**CD27 CD27 antigen, Homo sapiens**

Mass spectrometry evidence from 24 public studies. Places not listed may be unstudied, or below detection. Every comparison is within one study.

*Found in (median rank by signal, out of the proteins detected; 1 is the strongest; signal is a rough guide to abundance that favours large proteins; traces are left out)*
* urine [rank 130 of 1000 (12 studies, middle half 120 to 200)]
* head and neck squamous cell carcinoma tumor [rank 2800 of 9200 (1 study)]
* naive T cells [rank 3100 of 5400 (1 study)]
* CD4+ T cells [rank 3800 of 7700 (2 studies, 3300 to 4200)]
* memory T cells [rank 3200 of 5500 (1 study)]
* Ramos cells [rank 3400 of 5700 (2 studies, 2900 to 4000)]
* OCI-Ly1 cells [rank 4400 of 7900 (1 study)]

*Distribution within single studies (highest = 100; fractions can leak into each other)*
* EBV B lymphoblastoid cells cell surface 100
* MHH-CALL-2 cells 100, COG-LL-355h cells 65, NALM-16 cells 63, COG-LL-356h cells 62, down to ALL-PO cells 3

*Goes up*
* EBV infection (4 days) vs uninfected [primary B cells isolated from human peripheral blood and cultured]: 1.7-fold (n=3)
* EBV infection (7 days) vs uninfected [primary B cells isolated from human peripheral blood and cultured]: 2.4-fold (n=3)
* EBV infection (14 days) vs uninfected [primary B cells isolated from human peripheral blood and cultured]: 2.5-fold (n=3)
* EBV infection (28 days) vs uninfected [primary B cells isolated from human peripheral blood and cultured]: 2.6-fold (n=3)
* Crohn's disease vs healthy controls [urine of human adults]: 3.5-fold (n=50)

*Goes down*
* CKD stage 5 vs healthy controls [urine of adult people]: 2.7-fold (n=6)

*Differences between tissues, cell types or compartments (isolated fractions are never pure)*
* membrane/organelle fraction vs cytosol, resting cells [Homo sapiens CD4+ T cells]: 3.9-fold higher (n=3)
* RS4;11 B-ALL cells vs EBV B lymphoblastoid cells [Homo sapiens cell surface]: quantified only in EBV B cells (n=3)

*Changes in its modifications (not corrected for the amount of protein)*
* S259 phosphorylation (P26842): 30 min anti-IgM stimulation vs unstimulated, both with DMSO solvent [human BL-2 Burkitt lymphoma cells]: 1.4-fold higher (n=2)